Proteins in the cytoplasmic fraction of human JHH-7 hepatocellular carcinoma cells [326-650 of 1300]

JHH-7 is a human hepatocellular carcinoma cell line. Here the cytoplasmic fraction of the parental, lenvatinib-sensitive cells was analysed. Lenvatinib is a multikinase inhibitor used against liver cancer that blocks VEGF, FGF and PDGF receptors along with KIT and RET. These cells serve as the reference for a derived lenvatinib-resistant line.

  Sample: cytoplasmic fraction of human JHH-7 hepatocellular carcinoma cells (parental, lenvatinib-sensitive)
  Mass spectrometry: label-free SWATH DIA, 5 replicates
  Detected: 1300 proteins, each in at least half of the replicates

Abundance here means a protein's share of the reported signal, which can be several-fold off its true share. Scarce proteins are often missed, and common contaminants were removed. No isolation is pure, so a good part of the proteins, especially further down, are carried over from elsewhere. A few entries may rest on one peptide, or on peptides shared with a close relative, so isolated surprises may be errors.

Rank,Gene,Accession,Protein,Abundance (%),Usual location
326,YARS1,P54577,"Tyrosine--tRNA ligase, cytoplasmic",0.057,cytoplasm and nucleus
327,DDB1,Q16531,DNA damage-binding protein 1,0.057,cytoplasm and nucleus
328,SNRPN,P63162,Small nuclear ribonucleoprotein-associated protein N,0.057,nucleus
329,CNBP,P62633,CCHC-type zinc finger nucleic acid binding protein,0.056,nucleus and cytoplasm
330,MTTP,P55157,Microsomal triglyceride transfer protein large subunit,0.056,endoplasmic reticulum and Golgi
331,PCBD1,P61457,Pterin-4-alpha-carbinolamine dehydratase,0.056,cytoplasm and nucleus
332,CCT8,P50990,T-complex protein 1 subunit theta,0.055,cytoplasm and cytoskeleton
333,MAT2B,Q9NZL9,Methionine adenosyltransferase 2 subunit beta,0.055,
334,PSMB7,Q99436,Proteasome subunit beta type-7,0.055,cytoplasm and nucleus
335,SNRPD3,P62318,Small nuclear ribonucleoprotein Sm D3,0.055,cytoplasm and cytosol
336,NQO1,P15559,NAD(P)H dehydrogenase [quinone] 1,0.055,cytoplasm and cytosol
337,HSPE1,P61604,"10 kDa heat shock protein, mitochondrial",0.055,mitochondrion
338,PPP2R1A,P30153,Serine/threonine-protein phosphatase 2A 65 kDa regulatory subunit A alpha isoform,0.055,cytoplasm and nucleus
339,CDC37,Q16543,Hsp90 co-chaperone Cdc37,0.055,cytoplasm
340,PSMB4,P28070,Proteasome subunit beta type-4,0.055,cytoplasm and nucleus
341,CSE1L,P55060,Exportin-2,0.055,cytoplasm and nucleus
342,ARID3A,Q99856,AT-rich interactive domain-containing protein 3A,0.055,nucleus and cytoplasm
343,CHORDC1,Q9UHD1,Cysteine and histidine-rich domain-containing protein 1,0.055,
344,NUTF2,P61970,Nuclear transport factor 2,0.055,cytoplasm and cytosol
345,UBXN1,Q04323,UBX domain-containing protein 1,0.054,cytoplasm
346,ACTR2,P61160,Actin-related protein 2,0.054,cytoplasm and cytoskeleton
347,OLA1,Q9NTK5,Obg-like ATPase 1,0.054,cytoplasm and nucleus
348,NEDD8,Q15843,Ubiquitin-like protein NEDD8,0.054,nucleus
349,PRMT1,Q99873,Protein arginine N-methyltransferase 1,0.053,nucleus and nucleoplasm
350,SF3B2,Q13435,Splicing factor 3B subunit 2,0.053,nucleus
351,PRPS1,P60891,Ribose-phosphate pyrophosphokinase 1,0.053,
352,CRYZ,Q08257,Quinone oxidoreductase,0.053,cytoplasm
353,PFDN1,O60925,Prefoldin subunit 1,0.053,
354,CIAPIN1,Q6FI81,Anamorsin,0.052,cytoplasm and nucleus
355,PSMC5,P62195,26S proteasome regulatory subunit 8,0.052,cytoplasm and nucleus
356,WARS1,P23381,"Tryptophan--tRNA ligase, cytoplasmic",0.052,cytoplasm
357,CAP1,Q01518,Adenylyl cyclase-associated protein 1,0.052,cell membrane
358,ADRM1,Q16186,Proteasomal ubiquitin receptor ADRM1,0.052,cytoplasm and nucleus
359,USP14,P54578,Ubiquitin carboxyl-terminal hydrolase 14,0.052,cytoplasm and cell membrane
360,TNPO1,Q92973,Transportin-1,0.052,cytoplasm and nucleus
361,LARS1,Q9P2J5,"Leucine--tRNA ligase, cytoplasmic",0.052,cytoplasm
362,SET,Q01105,Protein SET,0.052,cytoplasm and cytosol
363,PSMD13,Q9UNM6,26S proteasome non-ATPase regulatory subunit 13,0.052,
364,PTBP1,P26599,Polypyrimidine tract-binding protein 1,0.052,nucleus
365,CTSB,P07858,Cathepsin B,0.051,lysosome and melanosome
366,MIF,P14174,Macrophage migration inhibitory factor,0.051,secreted and cytoplasm
367,EIF3A,Q14152,Eukaryotic translation initiation factor 3 subunit A,0.051,cytoplasm
368,SRM,P19623,Spermidine synthase,0.051,
369,CES1,P23141,Liver carboxylesterase 1,0.05,endoplasmic reticulum and cytoplasm
370,SNRPE,P62304,Small nuclear ribonucleoprotein E,0.05,cytoplasm and cytosol
371,SARS1,P49591,"Serine--tRNA ligase, cytoplasmic",0.05,cytoplasm and nucleus
372,ACTN1,P12814,Alpha-actinin-1,0.049,cytoplasm and cytoskeleton
373,PSMD8,P48556,26S proteasome non-ATPase regulatory subunit 8,0.049,
374,NARS1,O43776,"Asparagine--tRNA ligase, cytoplasmic",0.049,cytoplasm
375,RPS6,P62753,Small ribosomal subunit protein eS6,0.048,cytoplasm and nucleus
376,KHSRP,Q92945,Far upstream element-binding protein 2,0.048,nucleus and cytoplasm
377,ANP32A,P39687,Acidic leucine-rich nuclear phosphoprotein 32 family member A,0.048,nucleus and cytoplasm
378,HSPH1,Q92598,Heat shock protein 105 kDa,0.048,cytoplasm
379,PRKAR2A,P13861,cAMP-dependent protein kinase type II-alpha regulatory subunit,0.048,cytoplasm and cell membrane
380,PSMD1,Q99460,26S proteasome non-ATPase regulatory subunit 1,0.047,
381,HEXB,P07686,Beta-hexosaminidase subunit beta,0.047,lysosome and cytoplasmic vesicle
382,SART3,Q15020,"Spliceosome associated factor 3, U4/U6 recycling protein",0.047,nucleus and nucleoplasm
383,PSMB2,P49721,Proteasome subunit beta type-2,0.047,cytoplasm and nucleus
384,HNRNPD,Q14103,Heterogeneous nuclear ribonucleoprotein D0,0.047,nucleus and cytoplasm
385,AK2,P54819,"Adenylate kinase 2, mitochondrial",0.047,mitochondrion
386,PPM1G,O15355,Protein phosphatase 1G,0.047,cytoplasm and membrane
387,ADI1,Q9BV57,Acireductone dioxygenase,0.046,cytoplasm and nucleus
388,GLOD4,Q9HC38,Glyoxalase domain-containing protein 4,0.046,mitochondrion
389,RPL21,P46778,Large ribosomal subunit protein eL21,0.046,cytoplasm and cytosol
390,SND1,Q7KZF4,Staphylococcal nuclease domain-containing protein 1,0.046,cytoplasm and nucleus
391,RPS29,P62273,Small ribosomal subunit protein uS14,0.046,cytoplasm and cytosol
392,GCA,P28676,Grancalcin,0.046,cytoplasm and cytoplasmic granule membrane
393,ANP32E,Q9BTT0,Acidic leucine-rich nuclear phosphoprotein 32 family member E,0.046,cytoplasm and nucleus
394,RNPEP,Q9H4A4,Aminopeptidase B,0.046,secreted
395,NAXE,Q8NCW5,NAD(P)H-hydrate epimerase,0.046,mitochondrion and secreted
396,PGM3,O95394,Phosphoacetylglucosamine mutase,0.045,
397,XPO1,O14980,Exportin-1,0.045,cytoplasm and nucleus
398,PTGES3,Q15185,Prostaglandin E synthase 3,0.045,cytoplasm
399,APIP,Q96GX9,Methylthioribulose-1-phosphate dehydratase,0.045,cytoplasm
400,EZR,P15311,Ezrin,0.045,apical cell membrane and cell projection
401,IGF2BP2,Q9Y6M1,Insulin-like growth factor 2 mRNA-binding protein 2,0.045,nucleus and cytoplasm
402,PSMD6,Q15008,26S proteasome non-ATPase regulatory subunit 6,0.044,
403,NUDT5,Q9UKK9,ADP-sugar pyrophosphatase,0.044,nucleus
404,AIMP2,Q13155,Aminoacyl tRNA synthase complex-interacting multifunctional protein 2,0.044,cytoplasm and cytosol
405,HEXA,P06865,Beta-hexosaminidase subunit alpha,0.044,lysosome
406,GFPT1,Q06210,Glutamine--fructose-6-phosphate aminotransferase [isomerizing] 1,0.044,
407,GGCT,O75223,Gamma-glutamylcyclotransferase,0.044,
408,GSS,P48637,Glutathione synthetase,0.044,
409,RPL10A,P62906,Large ribosomal subunit protein uL1,0.044,cytoplasm
410,SRSF6,Q13247,Serine/arginine-rich splicing factor 6,0.043,nucleus
411,SULT1A1,P50225,Sulfotransferase 1A1,0.043,cytoplasm
412,EIF3B,P55884,Eukaryotic translation initiation factor 3 subunit B,0.043,cytoplasm and stress granule
413,RPS24,P62847,Small ribosomal subunit protein eS24,0.043,cytoplasm and nucleus
414,CARM1,Q86X55,Histone-arginine methyltransferase CARM1,0.042,nucleus and cytoplasm
415,DHX15,O43143,ATP-dependent RNA helicase DHX15,0.042,nucleus and nucleolus
416,RPA3,P35244,Replication protein A 14 kDa subunit,0.042,nucleus
417,NSFL1C,Q9UNZ2,NSFL1 cofactor p47,0.042,nucleus and Golgi
418,NPEPPS,P55786,Puromycin-sensitive aminopeptidase,0.042,cytoplasm and cytosol
419,ABRACL,Q9P1F3,Costars family protein ABRACL,0.041,
420,TPD52L2,O43399,Tumor protein D54,0.041,
421,SYNCRIP,O60506,Heterogeneous nuclear ribonucleoprotein Q,0.041,cytoplasm and microsome
422,LSM3,P62310,U6 snRNA-associated Sm-like protein LSm3,0.041,nucleus
423,PSMC1,P62191,26S proteasome regulatory subunit 4,0.041,cytoplasm and nucleus
424,DPP3,Q9NY33,Dipeptidyl peptidase 3,0.041,cytoplasm and cytosol
425,VIL1,P09327,Villin-1,0.04,cytoplasm and cytoskeleton
426,CBR1,P16152,Carbonyl reductase [NADPH] 1,0.04,cytoplasm
427,TCEA1,P23193,Transcription elongation factor A protein 1,0.039,nucleus
428,RPL14,P50914,Large ribosomal subunit protein eL14,0.039,cytoplasm
429,ILF3,Q12906,Interleukin enhancer-binding factor 3,0.039,nucleus and nucleolus
430,HSPA9,P38646,"Stress-70 protein, mitochondrial",0.039,mitochondrion and nucleus
431,RPL19,P84098,Large ribosomal subunit protein eL19,0.039,cytoplasm
432,RPL35,P42766,Large ribosomal subunit protein uL29,0.038,cytoplasm
433,ILF2,Q12905,Interleukin enhancer-binding factor 2,0.038,nucleus and nucleolus
434,IARS1,P41252,"Isoleucine--tRNA ligase, cytoplasmic",0.038,cytoplasm and cytosol
435,LTA4H,P09960,Leukotriene A-4 hydrolase,0.038,cytoplasm
436,GAA,P10253,Lysosomal alpha-glucosidase,0.038,lysosome
437,CRKL,P46109,Crk-like protein,0.038,
438,ARCN1,P48444,Coatomer subunit delta,0.038,cytoplasm and Golgi
439,PDCD6IP,Q8WUM4,Programmed cell death 6-interacting protein,0.038,cytoplasm and cytosol
440,FEN1,P39748,Flap endonuclease 1,0.038,nucleus and nucleolus
441,CTH,P32929,Cystathionine gamma-lyase,0.037,cytoplasm
442,PFDN5,Q99471,Prefoldin subunit 5,0.037,nucleus and cytoplasm
443,COPS4,Q9BT78,COP9 signalosome complex subunit 4,0.037,cytoplasm and nucleus
444,DDX1,Q92499,ATP-dependent RNA helicase DDX1,0.037,nucleus and cytoplasm
445,SNRPG,P62308,Small nuclear ribonucleoprotein G,0.037,cytoplasm and cytosol
446,DDAH1,O94760,"N(G),N(G)-dimethylarginine dimethylaminohydrolase 1",0.037,
447,MYL12A,P19105,Myosin regulatory light chain 12A,0.037,
448,STRAP,Q9Y3F4,Serine-threonine kinase receptor-associated protein,0.037,cytoplasm and nucleus
449,BLMH,Q13867,Bleomycin hydrolase,0.037,cytoplasm and cytoplasmic granule
450,USP7,Q93009,Ubiquitin carboxyl-terminal hydrolase 7,0.037,nucleus and cytoplasm
451,MPST,P25325,3-mercaptopyruvate sulfurtransferase,0.037,cytoplasm and mitochondrion
452,PSMA4,P25789,Proteasome subunit alpha type-4,0.036,cytoplasm and nucleus
453,ARHGDIA,P52565,Rho GDP-dissociation inhibitor 1,0.036,cytoplasm
454,TXNDC17,Q9BRA2,Thioredoxin domain-containing protein 17,0.036,cytoplasm
455,FADD,Q13158,FAS-associated death domain protein,0.036,cytoplasm
456,SUMO2,P61956,Small ubiquitin-related modifier 2,0.036,nucleus and pml body
457,MYH9,P35579,Myosin-9,0.036,cytoplasm and cytoskeleton
458,RPL23A,P62750,Large ribosomal subunit protein uL23,0.036,cytoplasm and nucleus
459,NAP1L4,Q99733,Nucleosome assembly protein 1-like 4,0.035,nucleus and cytoplasm
460,SGTA,O43765,Small glutamine-rich tetratricopeptide repeat-containing protein alpha,0.035,cytoplasm and nucleus
461,POFUT1,Q9H488,GDP-fucose protein O-fucosyltransferase 1,0.035,endoplasmic reticulum
462,ETF1,P62495,Eukaryotic peptide chain release factor subunit 1,0.035,cytoplasm
463,EIF4G1,Q04637,Eukaryotic translation initiation factor 4 gamma 1,0.035,cytoplasm and nucleus
464,EIF3C,Q99613,Eukaryotic translation initiation factor 3 subunit C,0.035,cytoplasm
465,DCTN2,Q13561,Dynactin subunit 2,0.035,cytoplasm and cytoskeleton
466,UBE2K,P61086,Ubiquitin-conjugating enzyme E2 K,0.035,cytoplasm
467,PSMD2,Q13200,26S proteasome non-ATPase regulatory subunit 2,0.034,
468,G6PD,P11413,Glucose-6-phosphate 1-dehydrogenase,0.034,cytoplasm and cytosol
469,TXNRD1,Q16881,"Thioredoxin reductase 1, cytoplasmic",0.034,cytoplasm and nucleus
470,YWHAH,Q04917,14-3-3 protein eta,0.034,
471,RANGAP1,P46060,Ran GTPase-activating protein 1,0.034,cytoplasm and nucleus
472,LSM8,O95777,U6 snRNA-associated Sm-like protein LSm8,0.034,nucleus
473,EIF3E,P60228,Eukaryotic translation initiation factor 3 subunit E,0.034,cytoplasm and nucleus
474,DDX17,Q92841,Probable ATP-dependent RNA helicase DDX17,0.034,nucleus and nucleolus
475,DPY30,Q9C005,Protein dpy-30 homolog,0.034,nucleus and Golgi
476,HNRNPA1,P09651,Heterogeneous nuclear ribonucleoprotein A1,0.034,nucleus and cytoplasm
477,DDX3X,O00571,ATP-dependent RNA helicase DDX3X,0.034,cell membrane and nucleus
478,VTA1,Q9NP79,Vacuolar protein sorting-associated protein VTA1 homolog,0.034,cytoplasm and endosome membrane
479,SCLY,Q96I15,Selenocysteine lyase,0.034,cytoplasm and cytosol
480,ARPC1B,O15143,Actin-related protein 2/3 complex subunit 1B,0.033,cytoplasm and cytoskeleton
481,SEPHS1,P49903,"Selenide, water dikinase 1",0.033,cell membrane and nucleus
482,DDX39B,Q13838,Spliceosome RNA helicase DDX39B,0.033,nucleus and cytoplasm
483,KIF5B,P33176,Kinesin-1 heavy chain,0.033,cytoplasm and cytoskeleton
484,SMS,P52788,Spermine synthase,0.033,
485,GMDS,O60547,"GDP-mannose 4,6 dehydratase",0.033,
486,COPB2,P35606,Coatomer subunit beta',0.033,cytoplasm and cytosol
487,PSMB3,P49720,Proteasome subunit beta type-3,0.033,cytoplasm and nucleus
488,PSMD12,O00232,26S proteasome non-ATPase regulatory subunit 12,0.033,
489,HEBP2,Q9Y5Z4,Heme-binding protein 2,0.033,cytoplasm and mitochondrion
490,LSM4,Q9Y4Z0,U6 snRNA-associated Sm-like protein LSm4,0.033,nucleus
491,FARSB,Q9NSD9,Phenylalanine--tRNA ligase beta subunit,0.032,cytoplasm
492,AKR1C2,P52895,Aldo-keto reductase family 1 member C2,0.032,cytoplasm and cytosol
493,TPT1,P13693,Translationally-controlled tumor protein,0.032,cytoplasm
494,SARNP,P82979,SAP domain-containing ribonucleoprotein,0.032,nucleus
495,HNRNPH1,P31943,Heterogeneous nuclear ribonucleoprotein H,0.032,nucleus and nucleoplasm
496,PCYT2,Q99447,Ethanolamine-phosphate cytidylyltransferase,0.032,
497,NAE1,Q13564,NEDD8-activating enzyme E1 regulatory subunit,0.031,cell membrane
498,GAMT,Q14353,Guanidinoacetate N-methyltransferase,0.031,
499,CPVL,Q9H3G5,Probable serine carboxypeptidase CPVL,0.031,
500,UBQLN1,Q9UMX0,Ubiquilin-1,0.031,cytoplasm and nucleus
501,AK1,P00568,Adenylate kinase isoenzyme 1,0.031,cytoplasm
502,HSP90AA4P,Q58FG1,Putative heat shock protein HSP 90-alpha A4,0.031,cytoplasm
503,SELENBP1,Q13228,Methanethiol oxidase,0.031,nucleus and cytoplasm
504,NUDC,Q9Y266,Nuclear migration protein nudC,0.03,cytoplasm and cytoskeleton
505,RHOA,P61586,Transforming protein RhoA,0.03,cell membrane and cytoplasm
506,KARS1,Q15046,Lysine--tRNA ligase,0.03,cytoplasm and cytosol
507,ZNRD2,O60232,Protein ZNRD2,0.03,cytoplasm
508,NHERF1,O14745,Na(+)/H(+) exchange regulatory cofactor NHE-RF1,0.03,cytoplasm and apical cell membrane
509,ASNS,P08243,Asparagine synthetase [glutamine-hydrolyzing],0.029,
510,GLB1,P16278,Beta-galactosidase,0.029,lysosome and cytoplasm
511,NPM3,O75607,Nucleoplasmin-3,0.029,nucleus and nucleolus
512,EIF3J,O75822,Eukaryotic translation initiation factor 3 subunit J,0.029,cytoplasm
513,FKBP2,P26885,Peptidyl-prolyl cis-trans isomerase FKBP2,0.029,endoplasmic reticulum
514,PEPD,P12955,Xaa-Pro dipeptidase,0.029,
515,CNPY2,Q9Y2B0,Protein canopy homolog 2,0.029,endoplasmic reticulum
516,ECI1,P42126,"Enoyl-CoA delta isomerase 1, mitochondrial",0.029,mitochondrion
517,EIF3K,Q9UBQ5,Eukaryotic translation initiation factor 3 subunit K,0.029,nucleus and cytoplasm
518,NIT1,Q86X76,Deaminated glutathione amidase,0.029,mitochondrion and cytoplasm
519,PHPT1,Q9NRX4,14 kDa phosphohistidine phosphatase,0.029,cytoplasm
520,DNM1L,O00429,Dynamin-1-like protein,0.028,cytoplasm and cytosol
521,RPL9,P32969,Large ribosomal subunit protein uL6,0.028,cytoplasm
522,BAG6,P46379,Large proline-rich protein BAG6,0.028,cytoplasm and cytosol
523,MARS1,P56192,"Methionine--tRNA ligase, cytoplasmic",0.028,cytoplasm and cytosol
524,PGP,A6NDG6,Glycerol-3-phosphate phosphatase,0.028,
525,PDCD5,O14737,Programmed cell death protein 5,0.028,
526,GALK1,P51570,Galactokinase,0.028,
527,HNRNPM,P52272,Heterogeneous nuclear ribonucleoprotein M,0.028,nucleus and nucleolus
528,MYDGF,Q969H8,Myeloid-derived growth factor,0.028,secreted and endoplasmic reticulum
529,GSTO1,P78417,Glutathione S-transferase omega-1,0.028,cytoplasm and cytosol
530,SUMO1,P63165,Small ubiquitin-related modifier 1,0.028,nucleus and cytoplasm
531,PRDX3,P30048,"Thioredoxin-dependent peroxide reductase, mitochondrial",0.028,mitochondrion and cytoplasm
532,GDI1,P31150,Rab GDP dissociation inhibitor alpha,0.028,cytoplasm and Golgi
533,TLN1,Q9Y490,Talin-1,0.028,cell projection and ruffle membrane
534,CCAR2,Q8N163,Cell cycle and apoptosis regulator protein 2,0.027,nucleus and cytoplasm
535,SNRPF,P62306,Small nuclear ribonucleoprotein F,0.027,cytoplasm and cytosol
536,ALDH9A1,P49189,4-trimethylaminobutyraldehyde dehydrogenase,0.027,cytoplasm and cytosol
537,PSMD5,Q16401,26S proteasome non-ATPase regulatory subunit 5,0.027,
538,EIF3I,Q13347,Eukaryotic translation initiation factor 3 subunit I,0.027,cytoplasm
539,TTC38,Q5R3I4,Tetratricopeptide repeat protein 38,0.027,
540,ARPC2,O15144,Actin-related protein 2/3 complex subunit 2,0.027,cytoplasm and cytoskeleton
541,HGD,Q93099,"Homogentisate 1,2-dioxygenase",0.027,
542,RBBP7,Q16576,Histone-binding protein RBBP7,0.027,nucleus
543,APEH,P13798,Acylamino-acid-releasing enzyme,0.027,cytoplasm
544,HMBS,P08397,Porphobilinogen deaminase,0.027,cytoplasm and cytosol
545,SRP14,P37108,Signal recognition particle 14 kDa protein,0.027,cytoplasm
546,HNMT,P50135,Histamine N-methyltransferase,0.027,cytoplasm
547,THOP1,P52888,Thimet oligopeptidase,0.026,cytoplasm
548,RPL32,P62910,Large ribosomal subunit protein eL32,0.026,cytoplasm
549,CORO1B,Q9BR76,Coronin-1B,0.026,cytoplasm and cytoskeleton
550,GNPDA1,P46926,Glucosamine-6-phosphate deaminase 1,0.026,cytoplasm
551,SHMT2,P34897,"Serine hydroxymethyltransferase, mitochondrial",0.026,mitochondrion and cytoplasm
552,GPS1,Q13098,COP9 signalosome complex subunit 1,0.026,cytoplasm and nucleus
553,PDXK,O00764,Pyridoxal kinase,0.026,cytoplasm and cytosol
554,ANXA6,P08133,Annexin A6,0.026,cytoplasm and melanosome
555,ERP44,Q9BS26,Endoplasmic reticulum resident protein 44,0.026,endoplasmic reticulum
556,ADD1,P35611,Alpha-adducin,0.026,cytoplasm and cytoskeleton
557,PITPNB,P48739,Phosphatidylinositol transfer protein beta isoform,0.025,Golgi and endoplasmic reticulum
558,SORD,Q00796,Sorbitol dehydrogenase,0.025,mitochondrion and cell projection
559,COPG1,Q9Y678,Coatomer subunit gamma-1,0.025,cytoplasm and Golgi
560,CYRIB,Q9NUQ9,CYFIP-related Rac1 interactor B,0.025,membrane and mitochondrion
561,JPT2,Q9H910,Jupiter microtubule associated homolog 2,0.025,cytoplasm and nucleus
562,PDCD6,O75340,Programmed cell death protein 6,0.025,endoplasmic reticulum and cytoplasmic vesicle
563,SUGT1,Q9Y2Z0,Protein SGT1 homolog,0.025,cytoplasm and nucleus
564,ARPC5,O15511,Actin-related protein 2/3 complex subunit 5,0.025,cytoplasm and cytoskeleton
565,RPA2,P15927,Replication protein A 32 kDa subunit,0.025,nucleus and pml body
566,EML4,Q9HC35,Echinoderm microtubule-associated protein-like 4,0.025,cytoplasm and cytoskeleton
567,TSNAX,Q99598,Translin-associated protein X,0.025,cytoplasm and perinuclear region
568,ATP6V1A,P38606,V-type proton ATPase catalytic subunit A,0.025,cytoplasm and cytosol
569,CUTA,O60888,Protein CutA,0.025,
570,PPP6C,O00743,Serine/threonine-protein phosphatase 6 catalytic subunit,0.025,mitochondrion and cytoplasm
571,CAD,P27708,Multifunctional protein CAD,0.025,cytoplasm and nucleus
572,SNX2,O60749,Sorting nexin-2,0.024,early endosome membrane and cell projection
573,TUBB2A,Q13885,Tubulin beta-2A chain,0.024,cytoplasm and cytoskeleton
574,HK2,P52789,Hexokinase-2,0.024,mitochondrion and cytoplasm
575,NHLRC2,Q8NBF2,NHL repeat-containing protein 2,0.024,cytoplasm and cytosol
576,ACTR3,P61158,Actin-related protein 3,0.024,cytoplasm and cytoskeleton
577,PDCD4,Q53EL6,Programmed cell death protein 4,0.024,nucleus and cytoplasm
578,CSNK2A1,P68400,Casein kinase II subunit alpha,0.024,nucleus
579,ACTA1,P68133,"Actin, alpha skeletal muscle",0.024,cytoplasm and cytoskeleton
580,DIAPH1,O60610,Protein diaphanous homolog 1,0.024,cell membrane and cell projection
581,SNRPD2,P62316,Small nuclear ribonucleoprotein Sm D2,0.024,cytoplasm and cytosol
582,COPZ1,P61923,Coatomer subunit zeta-1,0.024,cytoplasm and Golgi
583,ECH1,Q13011,"Delta(3,5)-Delta(2,4)-dienoyl-CoA isomerase, mitochondrial",0.024,mitochondrion and peroxisome
584,ACY1,Q03154,Aminoacylase-1,0.024,cytoplasm
585,BANF1,O75531,Barrier-to-autointegration factor,0.023,nucleus and chromosome
586,PGM2,Q96G03,Phosphopentomutase,0.023,cytoplasm and cytosol
587,FLNB,O75369,Filamin-B,0.023,cytoplasm and cell cortex
588,RPS6KA3,P51812,Ribosomal protein S6 kinase alpha-3,0.023,nucleus and cytoplasm
589,CDV3,Q9UKY7,Protein CDV3 homolog,0.023,cytoplasm
590,RPS13,P62277,Small ribosomal subunit protein uS15,0.023,cytoplasm and nucleus
591,NONO,Q15233,Non-POU domain-containing octamer-binding protein,0.023,nucleus and nucleolus
592,PSMD3,O43242,26S proteasome non-ATPase regulatory subunit 3,0.023,
593,TXN,P10599,Thioredoxin,0.023,nucleus and cytoplasm
594,PSMD7,P51665,26S proteasome non-ATPase regulatory subunit 7,0.023,
595,ALYREF,Q86V81,THO complex subunit 4,0.023,nucleus and cytoplasm
596,UCHL3,P15374,Ubiquitin carboxyl-terminal hydrolase isozyme L3,0.023,cytoplasm
597,PLIN3,O60664,Perilipin-3,0.023,lipid droplet and endosome membrane
598,RNASET2,O00584,Ribonuclease T2,0.023,secreted and lysosome
599,COPA,P53621,Coatomer subunit alpha,0.023,cytoplasm and Golgi
600,EIF3D,O15371,Eukaryotic translation initiation factor 3 subunit D,0.023,cytoplasm
601,EIF3L,Q9Y262,Eukaryotic translation initiation factor 3 subunit L,0.022,cytoplasm
602,PGM1,P36871,Phosphoglucomutase-1,0.022,cytoplasm
603,PRKAR1A,P10644,cAMP-dependent protein kinase type I-alpha regulatory subunit,0.022,cell membrane
604,UBE2D2,P62837,Ubiquitin-conjugating enzyme E2 D2,0.022,
605,TPP2,P29144,Tripeptidyl-peptidase 2,0.022,cytoplasm and nucleus
606,IGF2BP3,O00425,Insulin-like growth factor 2 mRNA-binding protein 3,0.022,nucleus and cytoplasm
607,PDAP1,Q13442,28 kDa heat- and acid-stable phosphoprotein,0.022,
608,ASRGL1,Q7L266,Isoaspartyl peptidase/L-asparaginase,0.022,cytoplasm
609,SNRPD1,P62314,Small nuclear ribonucleoprotein Sm D1,0.022,cytoplasm and cytosol
610,HNRNPA2B1,P22626,Heterogeneous nuclear ribonucleoproteins A2/B1,0.022,nucleus and nucleoplasm
611,ISOC1,Q96CN7,Isochorismatase domain-containing protein 1,0.022,
612,HNRNPA0,Q13151,Heterogeneous nuclear ribonucleoprotein A0,0.022,nucleus
613,UBE2I,P63279,SUMO-conjugating enzyme UBC9,0.022,nucleus and cytoplasm
614,RAB11B,Q15907,Ras-related protein Rab-11B,0.022,recycling endosome membrane and cytoplasmic vesicle
615,EIF2S3,P41091,Eukaryotic translation initiation factor 2 subunit 3,0.021,cytoplasm and cytosol
616,ASL,P04424,Argininosuccinate lyase,0.021,
617,FUBP1,Q96AE4,Far upstream element-binding protein 1,0.021,nucleus
618,AKR7A2,O43488,Aflatoxin B1 aldehyde reductase member 2,0.021,mitochondrion and Golgi
619,UBE2M,P61081,NEDD8-conjugating enzyme Ubc12,0.021,
620,SERBP1,Q8NC51,SERPINE1 mRNA-binding protein 1,0.021,cytoplasm and nucleus
621,PFN2,P35080,Profilin-2,0.021,cytoplasm and cytoskeleton
622,CAPN1,P07384,Calpain-1 catalytic subunit,0.021,cytoplasm and cell membrane
623,EWSR1,Q01844,RNA-binding protein EWS,0.021,nucleus and cytoplasm
624,AASDHPPT,Q9NRN7,L-aminoadipate-semialdehyde dehydrogenase-phosphopantetheinyl transferase,0.021,cytoplasm and cytosol
625,CBX3,Q13185,Chromobox protein homolog 3,0.021,nucleus
626,DCPS,Q96C86,m7GpppX diphosphatase,0.021,cytoplasm and nucleus
627,KPNA2,P52292,Importin subunit alpha-1,0.021,cytoplasm and nucleus
628,DNPEP,Q9ULA0,Aspartyl aminopeptidase,0.021,cytoplasm
629,RPA1,P27694,Replication protein A 70 kDa DNA-binding subunit,0.021,nucleus and pml body
630,RPL18A,Q02543,Large ribosomal subunit protein eL20,0.021,cytoplasm
631,ACO1,P21399,Cytoplasmic aconitate hydratase,0.02,cytoplasm and cytosol
632,QDPR,P09417,Dihydropteridine reductase,0.02,
633,TSN,Q15631,Translin,0.02,cytoplasm and nucleus
634,YBX1,P67809,Y-box-binding protein 1,0.02,cytoplasm and nucleus
635,BCCIP,Q9P287,BRCA2 and CDKN1A-interacting protein,0.02,nucleus and cytoplasm
636,SEPTIN9,Q9UHD8,Septin-9,0.02,cytoplasm and cytoskeleton
637,VAT1,Q99536,Synaptic vesicle membrane protein VAT-1 homolog,0.02,cytoplasm and mitochondrion
638,SRRT,Q9BXP5,Serrate RNA effector molecule homolog,0.02,nucleus and nucleoplasm
639,PARP1,P09874,Poly [ADP-ribose] polymerase 1,0.02,chromosome and nucleus
640,TKFC,Q3LXA3,Triokinase/FMN cyclase,0.02,
641,UGGT1,Q9NYU2,UDP-glucose:glycoprotein glucosyltransferase 1,0.02,endoplasmic reticulum
642,RPL3,P39023,Large ribosomal subunit protein uL3,0.02,nucleus and nucleolus
643,SF3B3,Q15393,Splicing factor 3B subunit 3,0.02,nucleus
644,RPL36,Q9Y3U8,Large ribosomal subunit protein eL36,0.02,cytoplasm and cytosol
645,HNRNPC,P07910,Heterogeneous nuclear ribonucleoproteins C1/C2,0.02,nucleus
646,PPP6R3,Q5H9R7,Serine/threonine-protein phosphatase 6 regulatory subunit 3,0.019,cytoplasm and nucleus
647,TMOD3,Q9NYL9,Tropomodulin-3,0.019,cytoplasm and cytoskeleton
648,SNRNP200,O75643,U5 small nuclear ribonucleoprotein 200 kDa helicase,0.019,nucleus
649,SRRM2,Q9UQ35,Serine/arginine repetitive matrix protein 2,0.019,nucleus
650,SNRPA1,P09661,U2 small nuclear ribonucleoprotein A',0.019,nucleus